Title: Protein content of hippocampal synaptoneurosomes from embryonic day 18 control mouse embryos (Mus musculus, C57BL/6JRj) (rows 1–214 of 7725)

Hippocampi were dissected from mouse embryos at embryonic day 18, and synaptoneurosome fractions were prepared from them by filtration. The dams had received a saline injection at embryonic day 9, and these embryos served as the controls in a study of maternal immune activation. Each sample pooled hippocampi from 7–8 embryos of one sex.

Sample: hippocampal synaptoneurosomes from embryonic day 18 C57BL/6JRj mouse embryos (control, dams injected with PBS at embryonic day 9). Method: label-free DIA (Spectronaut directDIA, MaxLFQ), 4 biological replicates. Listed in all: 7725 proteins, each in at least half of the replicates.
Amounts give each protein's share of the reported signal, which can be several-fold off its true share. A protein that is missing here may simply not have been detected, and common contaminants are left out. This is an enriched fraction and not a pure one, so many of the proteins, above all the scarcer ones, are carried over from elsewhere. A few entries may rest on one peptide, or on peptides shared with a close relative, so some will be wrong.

Actb [P60710]: 28000 ppm, known location: cytoplasm and cytoskeleton; Atp5f1a [Q03265]: 25000 ppm, known location: mitochondrion and cell membrane; Slc25a5 [P51881]: 16000 ppm, known location: mitochondrion and membrane; Atp5f1b [P56480]: 12000 ppm, known location: mitochondrion; Basp1 [Q91XV3]: 11000 ppm, known location: cell membrane and cell projection; Tubb4b [P68372]: 8300 ppm, known location: cytoplasm and cytoskeleton; Slc25a4 [P48962]: 7900 ppm, known location: mitochondrion and membrane; Tuba1b [P05213]: 7500 ppm, known location: cytoplasm and cytoskeleton; Hspe1 [Q64433]: 7300 ppm, known location: mitochondrion; Slc25a3 [Q8VEM8]: 6200 ppm, known location: mitochondrion; Cox7a2 [P48771]: 5500 ppm, known location: mitochondrion; Atp1a2 [Q6PIE5]: 5500 ppm, known location: membrane and cell membrane; Cox6c [Q9CPQ1]: 5200 ppm, known location: mitochondrion; Cox4i1 [P19783]: 5100 ppm, known location: mitochondrion; Tubb2b [Q9CWF2]: 5100 ppm, known location: cytoplasm and cytoskeleton; Gnao1 [P18872]: 4900 ppm, known location: cell membrane and membrane; Eef1a1 [P10126]: 4900 ppm, known location: cytoplasm and nucleus; Gna11 [P21278]: 4500 ppm, known location: cell membrane and cytoplasm; Hsp90ab1 [P11499]: 4400 ppm, known location: cytoplasm and melanosome; Gng2 [P63213]: 4400 ppm, known location: cell membrane.
Gnb2 [P62880]: 4300 ppm, known location: cytoplasm and perinuclear region; Phb1 [P67778]: 4300 ppm, known location: mitochondrion and nucleus; Ndufa4 [Q62425]: 4200 ppm, known location: mitochondrion; Atp5f1c [Q91VR2]: 4200 ppm, known location: mitochondrion; Hspa8 [P63017]: 4200 ppm, known location: cytoplasm and melanosome; Mdh2 [P08249]: 4100 ppm, known location: mitochondrion; Dpysl3 [Q62188]: 4000 ppm, known location: cytoplasm and cell projection; Dpysl2 [O08553]: 3900 ppm, known location: cytoplasm and cytosol; Ncam1 [P13595]: 3900 ppm, known location: cell membrane; Calm1/Calm2/Calm3 [P0DP26]: 3900 ppm, known location: cytoplasm and cytoskeleton; Vdac1 [Q60932]: 3800 ppm, known location: mitochondrion and cell membrane; Ywhab [Q9CQV8]: 3800 ppm, known location: cytoplasm and melanosome; Atp5mf [P56135]: 3600 ppm, known location: mitochondrion; Gapdh [P16858]: 3600 ppm, known location: cytoplasm and cytosol; Atp5pd [Q9DCX2]: 3600 ppm, known location: mitochondrion; Hspd1 [P63038]: 3500 ppm, known location: mitochondrion; Canx [P35564]: 3400 ppm, known location: endoplasmic reticulum and mitochondrion; Cfl1 [P18760]: 3400 ppm, known location: nucleus and cytoplasm; Crmp1 [P97427]: 3300 ppm, known location: cytoplasm and cytoskeleton; Gap43 [P06837]: 3300 ppm, known location: cell membrane and cell projection.
Mtco2 [P00405]: 3300 ppm, known location: mitochondrion; Marcks [P26645]: 3300 ppm, known location: cell membrane and cytoplasm; Gpm6a [P35802]: 3100 ppm, known location: cell membrane and cell projection; Atp5pb [Q9CQQ7]: 3100 ppm, known location: mitochondrion; Rtn3 [Q9ES97]: 3000 ppm, known location: endoplasmic reticulum and Golgi; Rac3 [P60764]: 3000 ppm, known location: cytoplasm and endomembrane system; Atp5me [Q06185]: 2800 ppm, known location: mitochondrion; Marcksl1 [P28667]: 2700 ppm, known location: cytoplasm and cytoskeleton; Uqcrc1 [Q9CZ13]: 2500 ppm, known location: mitochondrion; Cox6b1 [P56391]: 2500 ppm, known location: mitochondrion; Sdha [Q8K2B3]: 2500 ppm, known location: mitochondrion; Atp5pf [P97450]: 2400 ppm, known location: mitochondrion; R3hcc1l [Q8BJM3]: 2400 ppm; Ywhaz [P63101]: 2400 ppm, known location: cytoplasm and melanosome; Hspa5 [P20029]: 2300 ppm, known location: endoplasmic reticulum and melanosome; Ywhae [P62259]: 2300 ppm, known location: nucleus and cytoplasm; Immt [Q8CAQ8]: 2300 ppm, known location: mitochondrion; Atp5f1d [Q9D3D9]: 2300 ppm, known location: mitochondrion; H1-2 [P15864]: 2300 ppm, known location: nucleus and chromosome; Pdia3 [P27773]: 2300 ppm, known location: endoplasmic reticulum and melanosome.
Tubb6 [Q922F4]: 2200 ppm, known location: cytoplasm and cytoskeleton; Idh3a [Q9D6R2]: 2200 ppm, known location: mitochondrion; Rab7a [P51150]: 2200 ppm, known location: cytoplasmic vesicle and phagosome membrane; Cs [Q9CZU6]: 2200 ppm, known location: mitochondrion; Ndufb2 [Q9CPU2]: 2100 ppm, known location: mitochondrion; Rpl35 [Q6ZWV7]: 2000 ppm, known location: cytoplasm; Phb2 [O35129]: 2000 ppm, known location: mitochondrion and cytoplasm; Hsp90b1 [P08113]: 2000 ppm, known location: endoplasmic reticulum and sarcoplasmic reticulum lumen; Ly6h [Q9WUC3]: 2000 ppm, known location: cell membrane; Uqcrc2 [Q9DB77]: 2000 ppm, known location: mitochondrion; Rps18 [P62270]: 2000 ppm, known location: cytoplasm; Rps19 [Q9CZX8]: 1900 ppm, known location: cytoplasm and nucleus; Rpl6 [P47911]: 1900 ppm, known location: cytoplasm and cytosol; Hspa9 [P38647]: 1900 ppm, known location: mitochondrion and nucleus; Rack1 [P68040]: 1800 ppm, known location: cell membrane and cytoplasm; Aco2 [Q99KI0]: 1800 ppm, known location: mitochondrion; Rps14 [P62264]: 1800 ppm, known location: cytoplasm and nucleus; Bdh1 [Q80XN0]: 1800 ppm, known location: mitochondrion; Tufm [Q8BFR5]: 1800 ppm, known location: mitochondrion; Vcp [Q01853]: 1800 ppm, known location: cytoplasm and cytosol.
Map1b [P14873]: 1700 ppm, known location: cytoplasm and cytoskeleton; Rtn1 [Q8K0T0]: 1700 ppm, known location: endoplasmic reticulum and Golgi; Rps15a [P62245]: 1700 ppm, known location: cytoplasm and nucleus; Acat1 [Q8QZT1]: 1700 ppm, known location: mitochondrion; Vdac3 [Q60931]: 1700 ppm, known location: mitochondrion and membrane; Gnb1 [P62874]: 1700 ppm; Cyb5r3 [Q9DCN2]: 1700 ppm, known location: endoplasmic reticulum and mitochondrion; Cdc42 [P60766]: 1700 ppm, known location: cell membrane and midbody; Rap1a [P62835]: 1600 ppm, known location: cell membrane and cell junction; Rps11 [P62281]: 1600 ppm, known location: cytoplasm and nucleus; Pkm [P52480]: 1600 ppm, known location: cytoplasm and nucleus; Rps9 [Q6ZWN5]: 1600 ppm, known location: cytoplasm and nucleus; Hbb-b1 [P02088]: 1600 ppm; Ptma [P26350]: 1600 ppm, known location: nucleus; Rpl7a [P12970]: 1600 ppm, known location: cytoplasm; Ywhag [P61982]: 1600 ppm, known location: cytoplasm and cytosol; Rps16 [P14131]: 1600 ppm, known location: cytoplasm and nucleus; Sfxn1 [Q99JR1]: 1600 ppm, known location: mitochondrion; Ndufa10 [Q99LC3]: 1600 ppm, known location: mitochondrion; Cxadr [P97792]: 1600 ppm, known location: cell membrane and basolateral cell membrane.
Rps13 [P62301]: 1600 ppm, known location: cytoplasm and nucleus; Tubb2a [Q7TMM9]: 1600 ppm, known location: cytoplasm and cytoskeleton; Rps3 [P62908]: 1500 ppm, known location: cytoplasm and nucleus; Calr [P14211]: 1500 ppm, known location: endoplasmic reticulum and cytoplasm; Fau [P62862]: 1500 ppm, known location: nucleus and cytoplasm; Hsdl1 [Q8BTX9]: 1500 ppm, known location: mitochondrion; Atp5mg [Q9CPQ8]: 1500 ppm, known location: mitochondrion; Ndufs2 [Q91WD5]: 1500 ppm, known location: mitochondrion; Rpl4 [Q9D8E6]: 1500 ppm, known location: cytoplasm; Slc25a11 [Q9CR62]: 1500 ppm, known location: mitochondrion; Atp1a3 [Q6PIC6]: 1500 ppm, known location: cell membrane; Cyc1 [Q9D0M3]: 1400 ppm, known location: mitochondrion; Atp5f1e [P56382]: 1400 ppm, known location: mitochondrion; Rpl7 [P14148]: 1400 ppm, known location: cytoplasm; Ywhaq [P68254]: 1400 ppm, known location: cytoplasm; Glud1 [P26443]: 1400 ppm, known location: mitochondrion and endoplasmic reticulum; Tubb5 [P99024]: 1400 ppm, known location: cytoplasm and cytoskeleton; Map2 [P20357]: 1400 ppm, known location: cytoplasm and cytoskeleton; Uqcrfs1 [Q9CR68]: 1400 ppm, known location: mitochondrion; Pdia6 [Q922R8]: 1400 ppm, known location: endoplasmic reticulum and cell membrane.
Rab11b [P46638]: 1400 ppm, known location: recycling endosome membrane and cytoplasmic vesicle; Got2 [P05202]: 1400 ppm, known location: mitochondrion and cell membrane; Slc25a12 [Q8BH59]: 1400 ppm, known location: mitochondrion; Idh2 [P54071]: 1400 ppm, known location: mitochondrion; Rpl14 [Q9CR57]: 1400 ppm, known location: cytoplasm; Ldha [P06151]: 1400 ppm, known location: cytoplasm; Rpsa [P14206]: 1400 ppm, known location: cell membrane and cytoplasm; Rab1a [P62821]: 1400 ppm, known location: Golgi and endoplasmic reticulum; Rps20 [P60867]: 1300 ppm, known location: cytoplasm; Rplp2 [P99027]: 1300 ppm; Rpl18 [P35980]: 1300 ppm, known location: cytoplasm and cytosol; Rpl15 [Q9CZM2]: 1300 ppm, known location: cytoplasm; Pdha1 [P35486]: 1300 ppm, known location: mitochondrion; Snrpg [P62309]: 1300 ppm, known location: cytoplasm and cytosol; Rps7 [P62082]: 1300 ppm, known location: cytoplasm and cytoskeleton; Gnaq [P21279]: 1300 ppm, known location: cell membrane and Golgi; Dbn1 [Q9QXS6]: 1300 ppm, known location: cytoplasm and cell projection; Rps6 [P62754]: 1300 ppm, known location: cytoplasm and nucleus; Aifm1 [Q9Z0X1]: 1300 ppm, known location: mitochondrion and cytoplasm; Cyb5b [Q9CQX2]: 1200 ppm, known location: mitochondrion.
Rps25 [P62852]: 1200 ppm, known location: cytoplasm; E0CYV9 (Uncharacterized protein C4orf54 homolog): 1200 ppm; Stxbp1 [O08599]: 1200 ppm, known location: cytoplasm and cytosol; Rpl10 [Q6ZWV3]: 1200 ppm, known location: cytoplasm; Ndufs1 [Q91VD9]: 1200 ppm, known location: mitochondrion; Rpl8 [P62918]: 1200 ppm, known location: cytoplasm; Ppib [P24369]: 1200 ppm, known location: endoplasmic reticulum and melanosome; Rpl10a [P53026]: 1200 ppm, known location: cytoplasm; Vdac2 [Q60930]: 1200 ppm, known location: mitochondrion and membrane; Prdx2 [Q61171]: 1200 ppm, known location: cytoplasm; Bsg [P18572]: 1200 ppm, known location: cell membrane and photoreceptor inner segment; Rpl27 [P61358]: 1200 ppm, known location: cytoplasm and cytosol; Gnas [P63094]: 1200 ppm, known location: cell membrane; Hba [P01942]: 1100 ppm; Atp1a1 [Q8VDN2]: 1100 ppm, known location: cell membrane and basolateral cell membrane; Cltc [Q68FD5]: 1100 ppm, known location: cytoplasmic vesicle membrane and membrane; Stx1b [P61264]: 1100 ppm, known location: membrane; Rps4x [P62702]: 1100 ppm, known location: cytoplasm and nucleus; Rps2 [P25444]: 1100 ppm, known location: cytoplasm and nucleus; Dcx [O88809]: 1100 ppm, known location: cytoplasm and cell projection.
Gnai2 [P08752]: 1100 ppm, known location: cytoplasm and cytoskeleton; Stoml2 [Q99JB2]: 1100 ppm, known location: cell membrane and mitochondrion; Vapa [Q9WV55]: 1100 ppm, known location: endoplasmic reticulum and cell membrane; Ap1b1 [O35643]: 1100 ppm, known location: cytoplasmic vesicle and clathrin-coated vesicle membrane; Rpl13 [P47963]: 1100 ppm, known location: cytoplasm; Eef1g [Q9D8N0]: 1100 ppm; Psap [Q61207]: 1100 ppm, known location: secreted and lysosome; Sucla2 [Q9Z2I9]: 1100 ppm, known location: mitochondrion; Cct6a [P80317]: 1100 ppm, known location: cytoplasm; Ndufc2 [Q9CQ54]: 1100 ppm, known location: mitochondrion; Rps12 [P63323]: 1000 ppm, known location: nucleus and nucleolus; Rpl3 [P27659]: 1000 ppm, known location: nucleus and nucleolus; Ivd [Q9JHI5]: 1000 ppm, known location: mitochondrion; Sfxn3 [Q91V61]: 1000 ppm, known location: mitochondrion; Atp1b1 [P14094]: 1000 ppm, known location: cell membrane and apical cell membrane; Ndufb11 [O09111]: 1000 ppm, known location: mitochondrion; Cox5b [P19536]: 1000 ppm, known location: mitochondrion; Acad9 [Q8JZN5]: 1000 ppm, known location: mitochondrion; Clta [O08585]: 1000 ppm, known location: cytoplasmic vesicle membrane and membrane; Lrrc59 [Q922Q8]: 1000 ppm, known location: microsome membrane and endoplasmic reticulum.
Cox7c [P17665]: 1000 ppm, known location: mitochondrion; Cct8 [P42932]: 1000 ppm, known location: cytoplasm and cytoskeleton; Rpl27a [P14115]: 1000 ppm, known location: cytoplasm; Ndufa9 [Q9DC69]: 1000 ppm, known location: mitochondrion; Uqcrb [Q9D855]: 1000 ppm, known location: mitochondrion; Atad3a [Q925I1]: 1000 ppm, known location: mitochondrion; Rplp0 [P14869]: 1000 ppm, known location: nucleus and cytoplasm; Rhoc [Q62159]: 990 ppm, known location: cell membrane and cleavage furrow; Ywhah [P68510]: 980 ppm, known location: cytoplasm; Rab2a [P53994]: 980 ppm, known location: endoplasmic reticulum and melanosome; Dpysl5 [Q9EQF6]: 970 ppm, known location: cytoplasm; Mapt [P10637]: 970 ppm, known location: cytoplasm and cytosol; Palm [Q9Z0P4]: 970 ppm, known location: cell membrane and cell projection; Tomm20 [Q9DCC8]: 960 ppm, known location: mitochondrion; H4c1 [P62806]: 950 ppm, known location: nucleus and chromosome; Rhob [P62746]: 950 ppm, known location: late endosome membrane and cell membrane; Rps21 [Q9CQR2]: 940 ppm, known location: cytoplasm and cytosol; Dcakd [Q8BHC4]: 940 ppm; Rps5 [P97461]: 940 ppm, known location: cytoplasm and nucleus; Hadhb [Q99JY0]: 930 ppm, known location: mitochondrion and endoplasmic reticulum.
P4hb [P09103]: 930 ppm, known location: endoplasmic reticulum and melanosome; Rpl22 [P67984]: 930 ppm, known location: cytoplasm; Sptan1 [P16546]: 930 ppm, known location: cytoplasm and cytoskeleton; Eef2 [P58252]: 930 ppm, known location: cytoplasm and nucleus; Rpl28 [P41105]: 930 ppm, known location: cytoplasm; Sec61b [Q9CQS8]: 930 ppm, known location: endoplasmic reticulum; Idh1 [O88844]: 920 ppm, known location: cytoplasm and cytosol; Rpl23 [P62830]: 920 ppm, known location: cytoplasm; Mtch2 [Q791V5]: 910 ppm, known location: mitochondrion; Rpl12 [P35979]: 910 ppm, known location: cytoplasm; Rpl18a [P62717]: 900 ppm, known location: cytoplasm; Ganab [Q8BHN3]: 900 ppm, known location: endoplasmic reticulum and Golgi; Ap2a1 [P17426]: 890 ppm, known location: cell membrane and membrane; Tubb3 [Q9ERD7]: 890 ppm, known location: cytoplasm and cytoskeleton.

Proteins typical of growing axons and growth cones, such as BASP1, GAP-43, MARCKS, CRMP1 and the dihydropyrimidinase-related proteins DPYSL2 and DPYSL3, rank among the most abundant. This fits a hippocampus that is still forming connections before birth. Mitochondrial respiratory chain and ATP synthase subunits, tubulins and heterotrimeric G-protein subunits also dominate the top of the list.